Title: OCIAD1, OCIA domain containing 1, Canis lupus

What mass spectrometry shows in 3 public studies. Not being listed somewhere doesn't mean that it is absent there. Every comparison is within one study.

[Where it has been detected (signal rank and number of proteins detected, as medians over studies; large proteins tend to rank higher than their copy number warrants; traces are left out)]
- endothelial colony-forming cells: rank 1700 of 7200 (1 study)

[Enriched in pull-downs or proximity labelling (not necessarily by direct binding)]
- claudin 10b pull-down vs GFP alone — anti-GFP pull-downs from MDCK-C7 cells expressing tagged human claudins or GFP — 2.9× (n=4)
- claudin 14 pull-down vs GFP alone — anti-GFP pull-downs from MDCK-C7 cells expressing tagged human claudins or GFP — quantified only in Claudin 14 (n=4)
- claudin 15 pull-down vs GFP alone — anti-GFP pull-downs from MDCK-C7 cells expressing tagged human claudins or GFP — 17× (n=4)
- claudin 18.1 pull-down vs GFP alone — anti-GFP pull-downs from MDCK-C7 cells expressing tagged human claudins or GFP — 2.1× (n=4)
- Pals1-APEX2-EGFP (0 min) vs NES-APEX2 control — streptavidin pull-downs of APEX2 proximity-labelled proteins from MDCK-II cells — 2.1× (n=4)